Title: Medicago truncatula nodules under a nitrogen-free argon atmosphere versus air (rows 1–151 of 1821)

Medicago truncatula A17 plants inoculated with wild-type Sinorhizobium meliloti 2011 were grown either in normal air or in an atmosphere where nitrogen gas was replaced by argon (80% argon, 20% oxygen). Without N2 the bacteroids cannot fix nitrogen even though their nitrogenase is intact. This simulates cheating without any genetic change in the bacteria. Nodule extracts contain both plant and bacterial proteins.

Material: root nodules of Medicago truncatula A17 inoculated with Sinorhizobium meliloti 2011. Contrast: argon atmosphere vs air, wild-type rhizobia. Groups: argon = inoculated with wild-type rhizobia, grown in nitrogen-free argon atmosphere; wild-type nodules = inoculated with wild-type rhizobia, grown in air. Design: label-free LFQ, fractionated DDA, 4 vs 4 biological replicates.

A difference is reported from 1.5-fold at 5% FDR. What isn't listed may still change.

Of 13390 proteins compared, 811 were higher and 1010 lower in “argon” than in “wild-type nodules”.

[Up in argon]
{"Gene or accession": 11420196, "Protein name": "Kunitz type trypsin inhibitor / miraculin", "Matched species": "Medicago truncatula", "Fold": "86x", "Same direction in": "4/4"}
{"Gene or accession": 11418263, "Protein name": "Kunitz type trypsin inhibitor / miraculin", "Matched species": "Medicago truncatula", "Fold": "38x", "Same direction in": "4/4"}
{"Gene or accession": 11422250, "Protein name": "Kunitz type trypsin inhibitor / miraculin", "Matched species": "Medicago truncatula", "Fold": "25x", "Same direction in": "4/4"}
{"Gene or accession": 25502643, "Protein name": "Polygalacturonase inhibitor", "Matched species": "Medicago truncatula", "Fold": "20x", "Same direction in": "4/4"}
{"Gene or accession": 25492723, "Protein name": "Lipid transfer protein", "Matched species": "Medicago truncatula", "Fold": "14x", "Same direction in": "4/4"}
{"Gene or accession": 25486096, "Protein name": "Extracellular dermal glycoprotein", "Matched species": "Medicago truncatula", "Fold": "9.2x", "Same direction in": "4/4"}
{"Gene or accession": 11445385, "Protein name": "UPF0481 plant-like protein", "Matched species": "Medicago truncatula", "Fold": "9.1x", "Same direction in": "4/4"}
{"Gene or accession": 25491098, "Protein name": "Glutathione S-transferase, amino-terminal domain protein", "Matched species": "Medicago truncatula", "Fold": "7.7x", "Same direction in": "4/4"}
{"Gene or accession": 11431135, "Protein name": "Cytochrome P450 family protein", "Matched species": "Medicago truncatula", "Fold": "7.2x", "Same direction in": "4/4"}
{"Gene or accession": "flaB", "Protein name": "Flagellin B", "Matched species": "Sinorhizobium meliloti", "Fold": "6.8x", "Same direction in": "4/4"}
{"Gene or accession": 25502644, "Protein name": "Putative hexosyltransferase", "Matched species": "Medicago truncatula", "Fold": "6x", "Same direction in": "4/4"}
{"Gene or accession": 11420425, "Protein name": "Cinnamyl alcohol dehydrogenase-like protein", "Matched species": "Medicago truncatula", "Fold": "5.9x", "Same direction in": "4/4"}
{"Gene or accession": 11434140, "Protein name": "Albumin-2 protein", "Matched species": "Medicago truncatula", "Fold": "5.8x", "Same direction in": "4/4"}
{"Gene or accession": 25500544, "Protein name": "Disease resistance protein (TIR-NBS-LRR class), putative", "Matched species": "Medicago truncatula", "Fold": "5.7x", "Same direction in": "4/4"}
{"Gene or accession": 25498637, "Protein name": "Glutathione S-transferase, amino-terminal domain protein", "Matched species": "Medicago truncatula", "Fold": "5.6x", "Same direction in": "4/4"}
{"Gene or accession": 11423326, "Protein name": "Putative transaminase", "Matched species": "Medicago truncatula", "Fold": "5.3x", "Same direction in": "4/4"}
{"Gene or accession": 25484569, "Protein name": "Cystathionine beta-lyase/cystathionine gamma-synthase", "Matched species": "Medicago truncatula", "Fold": "5.2x", "Same direction in": "4/4"}
{"Gene or accession": 11431194, "Protein name": "Histone H2B", "Matched species": "Medicago truncatula", "Fold": "5.1x", "Same direction in": "3/3"}
{"Gene or accession": "MTR_5g028750", "Protein name": "CC-NBS-LRR resistance protein, putative", "Matched species": "Medicago truncatula", "Fold": "5x", "Same direction in": "4/4"}
{"Gene or accession": 25480092, "Protein name": "Narbonin-like 2S protein", "Matched species": "Medicago truncatula", "Fold": "5x", "Same direction in": "4/4"}
{"Gene or accession": 11430715, "Protein name": "Isoflavone-7-O-methyltransferase", "Matched species": "Medicago truncatula", "Fold": "5x", "Same direction in": "4/4"}
{"Gene or accession": 11426600, "Protein name": "Peroxidase", "Matched species": "Medicago truncatula", "Fold": "4.9x", "Same direction in": "3/3"}
{"Gene or accession": 25496253, "Protein name": "Sesquiterpene synthase", "Matched species": "Medicago truncatula", "Fold": "4.9x", "Same direction in": "4/4"}
{"Gene or accession": 11439545, "Protein name": "Spermidine hydroxycinnamoyl transferase", "Matched species": "Medicago truncatula", "Fold": "4.9x", "Same direction in": "4/4"}
{"Gene or accession": "G7IBT2", "Protein name": "Peroxidase", "Matched species": "Medicago truncatula", "Fold": "4.8x", "Same direction in": "4/4"}
{"Gene or accession": 25480222, "Protein name": "Arginase family protein", "Matched species": "Medicago truncatula", "Fold": "4.8x", "Same direction in": "4/4"}
{"Gene or accession": "I3SNR4", "Protein name": "NAD(P)-binding rossmann-fold protein", "Matched species": "Medicago truncatula", "Fold": "4.7x", "Same direction in": "4/4"}
{"Gene or accession": "flaA", "Protein name": "Flagellin A", "Matched species": "Sinorhizobium meliloti", "Fold": "4.7x", "Same direction in": "4/4"}
{"Gene or accession": 25480356, "Protein name": "Expansin-like protein B1", "Matched species": "Medicago truncatula", "Fold": "4.5x", "Same direction in": "4/4"}
{"Gene or accession": "A0A072UZ20", "Protein name": "Kinase 1B", "Matched species": "Medicago truncatula", "Fold": "4.4x", "Same direction in": "4/4"}
{"Gene or accession": "MTR_2g045280", "Protein name": "Cytidine/deoxycytidylate deaminase family protein", "Matched species": "Medicago truncatula", "Fold": "4.4x", "Same direction in": "4/4"}
{"Gene or accession": 25486094, "Protein name": "Extracellular dermal glycoprotein", "Matched species": "Medicago truncatula", "Fold": "4.3x", "Same direction in": "4/4"}
{"Gene or accession": 25480656, "Protein name": "Albumin-2 protein", "Matched species": "Medicago truncatula", "Fold": "4.3x", "Same direction in": "4/4"}
{"Gene or accession": 25501167, "Protein name": "Glycoside hydrolase family 18 protein", "Matched species": "Medicago truncatula", "Fold": "4.2x", "Same direction in": "4/4"}
{"Gene or accession": 25488053, "Protein name": "CAP, cysteine-rich secretory protein, antigen 5", "Matched species": "Medicago truncatula", "Fold": "4.2x", "Same direction in": "4/4"}
{"Gene or accession": 11419455, "Protein name": "Alginate lyase", "Matched species": "Medicago truncatula", "Fold": "4.2x", "Same direction in": "4/4"}
{"Gene or accession": 25495524, "Protein name": "Proline dehydrogenase", "Matched species": "Medicago truncatula", "Fold": "4.2x", "Same direction in": "4/4"}
{"Gene or accession": "A0A072UMI1", "Protein name": "Cyanogenic beta-glucosidase, putative", "Matched species": "Medicago truncatula", "Fold": "4.1x", "Same direction in": "4/4"}
{"Gene or accession": 11407372, "Protein name": "Glutathione S-transferase, amino-terminal domain protein", "Matched species": "Medicago truncatula", "Fold": "4.1x", "Same direction in": "4/4"}
{"Gene or accession": "A0A072TRI7", "Protein name": "Carbonic anhydrase", "Matched species": "Medicago truncatula", "Fold": "4x", "Same direction in": "4/4"}
{"Gene or accession": 11416716, "Protein name": "Orcinol O-methyltransferase", "Matched species": "Medicago truncatula", "Fold": "3.9x", "Same direction in": "4/4"}
{"Gene or accession": 11443152, "Protein name": "Acetyltransferase (GNAT) domain protein", "Matched species": "Medicago truncatula", "Fold": "3.9x", "Same direction in": "4/4"}
{"Gene or accession": 25489703, "Protein name": "1-aminocyclopropane-1-carboxylate oxidase", "Matched species": "Medicago truncatula", "Fold": "3.9x", "Same direction in": "4/4"}
{"Gene or accession": "MTR_1g015050", "Protein name": "Adenine nucleotide alpha hydrolase-like domain kinase", "Matched species": "Medicago truncatula", "Fold": "3.9x", "Same direction in": "4/4"}
{"Gene or accession": 11411133, "Protein name": "Matrix metalloproteinase", "Matched species": "Medicago truncatula", "Fold": "3.8x", "Same direction in": "4/4"}
{"Gene or accession": "G7IRD1", "Protein name": "High affinity nitrate transporter 2.7", "Matched species": "Medicago truncatula", "Fold": "3.8x", "Same direction in": "4/4"}
{"Gene or accession": "A0A072TZK5", "Protein name": "Transmembrane amino acid transporter family protein", "Matched species": "Medicago truncatula", "Fold": "3.8x", "Same direction in": "4/4"}
{"Gene or accession": 11422708, "Protein name": "GASA/GAST/Snakin", "Matched species": "Medicago truncatula", "Fold": "3.7x", "Same direction in": "4/4"}
{"Gene or accession": 25497817, "Protein name": "Plant/MOJ10-14 protein", "Matched species": "Medicago truncatula", "Fold": "3.7x", "Same direction in": "2/2"}
{"Gene or accession": 11433285, "Protein name": "Xyloglucanase-specific endoglucanase inhibitor protein", "Matched species": "Medicago truncatula", "Fold": "3.7x", "Same direction in": "4/4"}
{"Gene or accession": "G7KYF6", "Protein name": "Drug resistance transporter-like ABC domain protein", "Matched species": "Medicago truncatula", "Fold": "3.7x", "Same direction in": "4/4"}
{"Gene or accession": 25479534, "Protein name": "GDSL-like lipase/acylhydrolase", "Matched species": "Medicago truncatula", "Fold": "3.7x", "Same direction in": "4/4"}
{"Gene or accession": 11439149, "Protein name": "Aldo/keto reductase family oxidoreductase", "Matched species": "Medicago truncatula", "Fold": "3.7x", "Same direction in": "4/4"}
{"Gene or accession": 11433008, "Protein name": "4-hydroxyphenylpyruvate dioxygenase", "Matched species": "Medicago truncatula", "Fold": "3.7x", "Same direction in": "4/4"}
{"Gene or accession": 25486104, "Protein name": "Extracellular dermal glycoprotein", "Matched species": "Medicago truncatula", "Fold": "3.6x", "Same direction in": "4/4"}
{"Gene or accession": 11418359, "Protein name": "Glutathione S-transferase, C-terminal", "Matched species": "Medicago truncatula", "Fold": "3.6x", "Same direction in": "4/4"}
{"Gene or accession": 25497195, "Protein name": "Gibberellin receptor GID1, putative", "Matched species": "Medicago truncatula", "Fold": "3.6x", "Same direction in": "4/4"}
{"Gene or accession": "G7IYI4", "Protein name": "Pectinesterase", "Matched species": "Medicago truncatula", "Fold": "3.6x", "Same direction in": "4/4"}
{"Gene or accession": 11429071, "Protein name": "Glycosyltransferase", "Matched species": "Medicago truncatula", "Fold": "3.6x", "Same direction in": "4/4"}
{"Gene or accession": "A0A072V710", "Protein name": "Glucan endo-1,3-beta-glucosidase", "Matched species": "Medicago truncatula", "Fold": "3.5x", "Same direction in": "4/4"}
{"Gene or accession": 25480086, "Protein name": "Glycoside hydrolase family 18 protein", "Matched species": "Medicago truncatula", "Fold": "3.5x", "Same direction in": "4/4"}
{"Gene or accession": 25484506, "Protein name": "Isoflavone-7-O-methyltransferase", "Matched species": "Medicago truncatula", "Fold": "3.5x", "Same direction in": "4/4"}
{"Gene or accession": 11407399, "Protein name": "Glutathione S-transferase", "Matched species": "Medicago truncatula", "Fold": "3.5x", "Same direction in": "4/4"}
{"Gene or accession": 11405498, "Protein name": "Glutathione S-transferase, amino-terminal domain protein", "Matched species": "Medicago truncatula", "Fold": "3.5x", "Same direction in": "4/4"}
{"Gene or accession": "G7IBK4", "Protein name": "Peroxidase", "Matched species": "Medicago truncatula", "Fold": "3.5x", "Same direction in": "3/3"}
{"Gene or accession": 25486097, "Protein name": "Extracellular dermal glycoprotein", "Matched species": "Medicago truncatula", "Fold": "3.5x", "Same direction in": "4/4"}
{"Gene or accession": 11444700, "Protein name": "Phospholipase A1", "Matched species": "Medicago truncatula", "Fold": "3.4x", "Same direction in": "4/4"}
{"Gene or accession": "MTR_1g040195", "Protein name": "Benzyl alcohol O-benzoyltransferase", "Matched species": "Medicago truncatula", "Fold": "3.4x", "Same direction in": "4/4"}
{"Gene or accession": "B7FI47", "Protein name": "Putative zinc/iron permease", "Matched species": "Medicago truncatula", "Fold": "3.4x", "Same direction in": "4/4"}
{"Gene or accession": 11437617, "Protein name": "Chitinase (Class Ib) / Hevein", "Matched species": "Medicago truncatula", "Fold": "3.4x", "Same direction in": "4/4"}
{"Gene or accession": "G8A2G3", "Protein name": "Pectate lyase", "Matched species": "Medicago truncatula", "Fold": "3.4x", "Same direction in": "4/4"}
{"Gene or accession": 11431159, "Protein name": "Putative NAD(P)H oxidase (H(2)O(2)-forming)", "Matched species": "Medicago truncatula", "Fold": "3.4x", "Same direction in": "4/4"}
{"Gene or accession": 11420916, "Protein name": "Cysteine proteinase inhibitor", "Matched species": "Medicago truncatula", "Fold": "3.4x", "Same direction in": "4/4"}
{"Gene or accession": 11410956, "Protein name": "Glutathione S-transferase, amino-terminal domain protein", "Matched species": "Medicago truncatula", "Fold": "3.3x", "Same direction in": "4/4"}
{"Gene or accession": 11440324, "Protein name": "Polygalacturonase inhibiting protein, putative", "Matched species": "Medicago truncatula", "Fold": "3.3x", "Same direction in": "4/4"}
{"Gene or accession": 11419800, "Protein name": "CAP, cysteine-rich secretory protein, antigen 5", "Matched species": "Medicago truncatula", "Fold": "3.3x", "Same direction in": "4/4"}

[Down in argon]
{"Gene or accession": 25486412, "Description": "Receptor-like kinase", "Matched species": "Medicago truncatula", "Fold": "6.6x", "Same direction in": "4/4"}
{"Gene or accession": 11445404, "Description": "Kunitz type trypsin inhibitor / Alpha-fucosidase", "Matched species": "Medicago truncatula", "Fold": "5.8x", "Same direction in": "4/4"}
{"Gene or accession": "A0A072VAE0", "Description": "Lipoxygenase", "Matched species": "Medicago truncatula", "Fold": "5.7x", "Same direction in": "3/3"}
{"Gene or accession": "MTR_7g007940", "Description": "Nodule Cysteine-Rich (NCR) secreted peptide", "Matched species": "Medicago truncatula", "Fold": "5.3x", "Same direction in": "3/3"}
{"Gene or accession": 25487948, "Description": "Embryo-specific 3", "Matched species": "Medicago truncatula", "Fold": "4.9x", "Same direction in": "4/4"}
{"Gene or accession": "G7J1E2", "Description": "NMS32/34 protein, putative", "Matched species": "Medicago truncatula", "Fold": "4.8x", "Same direction in": "4/4"}
{"Gene or accession": "thrC1", "Description": "putative threonine synthase", "Matched species": "Sinorhizobium meliloti", "Fold": "4.6x", "Same direction in": "4/4"}
{"Gene or accession": "ID:35965949", "Description": "hypothetical protein", "Matched species": "Sinorhizobium meliloti", "Fold": "4.6x", "Same direction in": "4/4"}
{"Gene or accession": "ID:35916958", "Description": "hypothetical protein", "Matched species": "Sinorhizobium meliloti", "Fold": "4.6x", "Same direction in": "2/2"}
{"Gene or accession": "dppD1", "Description": "Oligopeptide ABC transporter,ATP-binding component", "Matched species": "Sinorhizobium meliloti", "Fold": "4.5x", "Same direction in": "4/4"}
{"Gene or accession": 25481844, "Description": "Casein kinase", "Matched species": "Medicago truncatula", "Fold": "4.4x", "Same direction in": "4/4"}
{"Gene or accession": "pdh", "Description": "Pyruvate dehydrogenase (acetyl-transferring)", "Matched species": "Sinorhizobium meliloti", "Fold": "4.4x", "Same direction in": "4/4"}
{"Gene or accession": "A0A072UEU5", "Description": "ATP-binding protein, putative", "Matched species": "Medicago truncatula", "Fold": "4.2x", "Same direction in": "4/4"}
{"Gene or accession": "hisX", "Description": "Histidine ABC transporter,periplasmic solute-binding protein", "Matched species": "Sinorhizobium meliloti", "Fold": "4.1x", "Same direction in": "4/4"}
{"Gene or accession": "ID:35968388", "Description": "hypothetical protein,ATP binding protein", "Matched species": "Sinorhizobium meliloti", "Fold": "4x", "Same direction in": "4/4"}
{"Gene or accession": 11435931, "Description": "Sulfate/bicarbonate/oxalate exchanger and transporter sat-1", "Matched species": "Medicago truncatula", "Fold": "3.8x", "Same direction in": "4/4"}
{"Gene or accession": "cgtA", "Description": "Putative GTP-binding protein", "Matched species": "Sinorhizobium meliloti", "Fold": "3.8x", "Same direction in": "4/4"}
{"Gene or accession": "A0A072V5T9", "Description": "Inosine-uridine preferring nucleoside hydrolase", "Matched species": "Medicago truncatula", "Fold": "3.7x", "Same direction in": "4/4"}
{"Gene or accession": 25494612, "Description": "Matrix metalloproteinase", "Matched species": "Medicago truncatula", "Fold": "3.7x", "Same direction in": "4/4"}
{"Gene or accession": 11421742, "Description": "Calmodulin-like protein 5", "Matched species": "Medicago truncatula", "Fold": "3.7x", "Same direction in": "4/4"}
{"Gene or accession": 25481871, "Description": "Uncharacterized protein", "Matched species": "Medicago truncatula", "Fold": "3.7x", "Same direction in": "3/3"}
{"Gene or accession": 11410333, "Description": "Long-chain-fatty-acid CoA ligase (AMP-forming)", "Matched species": "Medicago truncatula", "Fold": "3.7x", "Same direction in": "4/4"}
{"Gene or accession": "MTR_3g031340", "Description": "Nodule Cysteine-Rich (NCR) secreted peptide", "Matched species": "Medicago truncatula", "Fold": "3.6x", "Same direction in": "4/4"}
{"Gene or accession": "MTR_8g069310", "Description": "Nodule Cysteine-Rich (NCR) secreted peptide", "Matched species": "Medicago truncatula", "Fold": "3.5x", "Same direction in": "4/4"}
{"Gene or accession": "ID:35934381", "Description": "conserved protein of unknown function", "Matched species": "Sinorhizobium meliloti", "Fold": "3.5x", "Same direction in": "4/4"}
{"Gene or accession": "ID:35965264", "Description": "Import inner membrane translocase subunit TIM44", "Matched species": "Sinorhizobium meliloti", "Fold": "3.5x", "Same direction in": "4/4"}
{"Gene or accession": "mcpZ", "Description": "putative methyl-accepting chemotaxis protein", "Matched species": "Sinorhizobium meliloti", "Fold": "3.5x", "Same direction in": "4/4"}
{"Gene or accession": 11423970, "Description": "Lipoxygenase", "Matched species": "Medicago truncatula", "Fold": "3.5x", "Same direction in": "3/3"}
{"Gene or accession": "MTR_3g053570", "Description": "Nodule Cysteine-Rich (NCR) secreted peptide", "Matched species": "Medicago truncatula", "Fold": "3.4x", "Same direction in": "2/2"}
{"Gene or accession": "MTR_3g069830", "Description": "Nodule Cysteine-Rich (NCR) secreted peptide", "Matched species": "Medicago truncatula", "Fold": "3.4x", "Same direction in": "3/3"}
{"Gene or accession": "ubiH", "Description": "2-octaprenyl-6-methoxyphenol hydroxylase", "Matched species": "Sinorhizobium meliloti", "Fold": "3.4x", "Same direction in": "4/4"}
{"Gene or accession": "ID:35965785", "Description": "hypothetical protein", "Matched species": "Sinorhizobium meliloti", "Fold": "3.3x", "Same direction in": "4/4"}
{"Gene or accession": "prfA", "Description": "putative peptide chain release factor 1 (RF-1) protein", "Matched species": "Sinorhizobium meliloti", "Fold": "3.3x", "Same direction in": "4/4"}
{"Gene or accession": "A0A072VHG6", "Description": "Nodule-specific Glycine Rich Peptide MtNodGRP2D", "Matched species": "Medicago truncatula", "Fold": "3.3x", "Same direction in": "4/4"}
{"Gene or accession": "MTR_4g056320", "Description": "Legume lectin beta domain protein", "Matched species": "Medicago truncatula", "Fold": "3.3x", "Same direction in": "4/4"}
{"Gene or accession": "smoS", "Description": "putative sorbitol dehydrogenase (L-iditol 2-dehydrogenase)", "Matched species": "Sinorhizobium meliloti", "Fold": "3.3x", "Same direction in": "2/2"}
{"Gene or accession": "A0A072UXM4", "Description": "Asparagine synthetase [glutamine-hydrolyzing]", "Matched species": "Medicago truncatula", "Fold": "3.3x", "Same direction in": "4/4"}
{"Gene or accession": 11413743, "Description": "Putative sterol 3-beta-glucosyltransferase", "Matched species": "Medicago truncatula", "Fold": "3.3x", "Same direction in": "4/4"}
{"Gene or accession": "G7LE68", "Description": "Phosphoethanolamine N-methyltransferase", "Matched species": "Medicago truncatula", "Fold": "3.2x", "Same direction in": "4/4"}
{"Gene or accession": "MTR_1g055035", "Description": "Nodule Cysteine-Rich (NCR) secreted peptide", "Matched species": "Medicago truncatula", "Fold": "3.2x", "Same direction in": "4/4"}
{"Gene or accession": "MTR_3g012380", "Description": "Nodule Cysteine-Rich (NCR) secreted peptide", "Matched species": "Medicago truncatula", "Fold": "3.2x", "Same direction in": "4/4"}
{"Gene or accession": "cysN", "Description": "Putative sulfate adenylate transferase cysteine biosynthesis protein", "Matched species": "Sinorhizobium meliloti", "Fold": "3.2x", "Same direction in": "4/4"}
{"Gene or accession": "MTR_3g069870", "Description": "Nodule Cysteine-Rich (NCR) secreted peptide", "Matched species": "Medicago truncatula", "Fold": "3.1x", "Same direction in": "4/4"}
{"Gene or accession": "exoN", "Description": "UDPglucose pyrophosphorylase", "Matched species": "Sinorhizobium meliloti", "Fold": "3.1x", "Same direction in": "4/4"}
{"Gene or accession": "MTR_5g062610", "Description": "Nodule Cysteine-Rich (NCR) secreted peptide", "Matched species": "Medicago truncatula", "Fold": "3.1x", "Same direction in": "4/4"}
{"Gene or accession": "cpdR1", "Description": "Single domain response regulator,mediates the coordination of cell-cycle progression", "Matched species": "Sinorhizobium meliloti", "Fold": "3.1x", "Same direction in": "4/4"}
{"Gene or accession": "ilvD2", "Description": "putative dihydroxy-acid dehydratase", "Matched species": "Sinorhizobium meliloti", "Fold": "3.1x", "Same direction in": "4/4"}
{"Gene or accession": 11433815, "Description": "Oligopeptide transporter OPT family protein", "Matched species": "Medicago truncatula", "Fold": "3.1x", "Same direction in": "2/2"}
{"Gene or accession": "A0A072VHL1", "Description": "Peptide transporter", "Matched species": "Medicago truncatula", "Fold": "3.1x", "Same direction in": "4/4"}
{"Gene or accession": "mocD", "Description": "Hydrocarbon oxygenase,required for rhizopine catabolism", "Matched species": "Sinorhizobium meliloti", "Fold": "3x", "Same direction in": "4/4"}
{"Gene or accession": "purC", "Description": "putative phosphoribosylaminoimidazole-succinocarboxamide synthase (SAICAR synthetase)", "Matched species": "Sinorhizobium meliloti", "Fold": "3x", "Same direction in": "4/4"}
{"Gene or accession": "ID:35965298", "Description": "ATP-dependent nuclease / helicase", "Matched species": "Sinorhizobium meliloti", "Fold": "3x", "Same direction in": "4/4"}
{"Gene or accession": "ptsN", "Description": "putative nitrogen regulatory IIA protein", "Matched species": "Sinorhizobium meliloti", "Fold": "3x", "Same direction in": "4/4"}
{"Gene or accession": 25486766, "Description": "F-box protein", "Matched species": "Medicago truncatula", "Fold": "3x", "Same direction in": "3/3"}
{"Gene or accession": "MTR_1g042940", "Description": "Nodule Cysteine-Rich (NCR) secreted peptide", "Matched species": "Medicago truncatula", "Fold": "3x", "Same direction in": "4/4"}
{"Gene or accession": "proB2", "Description": "Putative glutamate 5-kinase", "Matched species": "Sinorhizobium meliloti", "Fold": "2.9x", "Same direction in": "4/4"}
{"Gene or accession": 11435063, "Description": "GDSL-like lipase/acylhydrolase", "Matched species": "Medicago truncatula", "Fold": "2.9x", "Same direction in": "4/4"}
{"Gene or accession": "MTR_5g056185", "Description": "Late nodulin", "Matched species": "Medicago truncatula", "Fold": "2.9x", "Same direction in": "3/3"}
{"Gene or accession": "metQ", "Description": "putative D-methionine-binding lipoprotein MetQ", "Matched species": "Sinorhizobium meliloti", "Fold": "2.9x", "Same direction in": "4/4"}
{"Gene or accession": "petA", "Description": "Cytochrome f", "Matched species": "Medicago truncatula", "Fold": "2.9x", "Same direction in": "3/3"}
{"Gene or accession": 11445243, "Description": "Ferredoxin", "Matched species": "Medicago truncatula", "Fold": "2.8x", "Same direction in": "2/2"}
{"Gene or accession": 25484844, "Description": "Leghemoglobin Lb120-1", "Matched species": "Medicago truncatula", "Fold": "2.8x", "Same direction in": "4/4"}
{"Gene or accession": "metN", "Description": "Methionine import ATP-binding protein MetN", "Matched species": "Sinorhizobium meliloti", "Fold": "2.8x", "Same direction in": "4/4"}
{"Gene or accession": "polA", "Description": "putative DNA polymerase I", "Matched species": "Sinorhizobium meliloti", "Fold": "2.8x", "Same direction in": "4/4"}
{"Gene or accession": 25498588, "Description": "Delta-1-pyrroline-5-carboxylate synthase", "Matched species": "Medicago truncatula", "Fold": "2.8x", "Same direction in": "4/4"}
{"Gene or accession": 11434651, "Description": "IQ calmodulin-binding motif protein", "Matched species": "Medicago truncatula", "Fold": "2.8x", "Same direction in": "4/4"}
{"Gene or accession": "MTR_1g042200", "Description": "Nodule Cysteine-Rich (NCR) secreted peptide", "Matched species": "Medicago truncatula", "Fold": "2.8x", "Same direction in": "3/3"}
{"Gene or accession": "MTR_3g025420", "Description": "Nodule Cysteine-Rich (NCR) secreted peptide", "Matched species": "Medicago truncatula", "Fold": "2.8x", "Same direction in": "4/4"}
{"Gene or accession": "ID:35968829", "Description": "hypothetical protein", "Matched species": "Sinorhizobium meliloti", "Fold": "2.8x", "Same direction in": "4/4"}
{"Gene or accession": "ID:35965499", "Description": "hypothetical protein", "Matched species": "Sinorhizobium meliloti", "Fold": "2.8x", "Same direction in": "3/3"}
{"Gene or accession": "ID:35966492", "Description": "putative transmembrane protein", "Matched species": "Sinorhizobium meliloti", "Fold": "2.8x", "Same direction in": "4/4"}
{"Gene or accession": "rplQ", "Description": "putative 50S ribosomal protein L17", "Matched species": "Sinorhizobium meliloti", "Fold": "2.8x", "Same direction in": "4/4"}
{"Gene or accession": "rluD", "Description": "Putative ribosomal large subunit pseudouridine synthase", "Matched species": "Sinorhizobium meliloti", "Fold": "2.8x", "Same direction in": "4/4"}
{"Gene or accession": "iclR", "Description": "Putative acetate operon repressor IclR protein", "Matched species": "Sinorhizobium meliloti", "Fold": "2.8x", "Same direction in": "4/4"}
{"Gene or accession": 25491105, "Description": "Peroxidase", "Matched species": "Medicago truncatula", "Fold": "2.8x", "Same direction in": "4/4"}

Several Kunitz-type trypsin inhibitors, a polygalacturonase inhibitor, peroxidases and TIR-NBS-LRR and CC-NBS-LRR resistance proteins are higher, pointing to a host defense response. Several nodule cysteine-rich (NCR) peptides, which drive terminal bacteroid differentiation, are lower. The bacterial flagellins FlaA and FlaB are higher, a feature of free-living rather than symbiotic rhizobia.